PRSS54 – Serine protease 54 in Sus scrofa

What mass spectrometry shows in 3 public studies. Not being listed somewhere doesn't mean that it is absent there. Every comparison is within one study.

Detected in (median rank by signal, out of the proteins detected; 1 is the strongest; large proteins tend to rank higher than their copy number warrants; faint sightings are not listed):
* sperm [no. 97 of 1800 (1 study)]
* sperm [no. 130 of 1700 (1 study)]
* proximal colon [no. 2300 of 3500 (1 study)]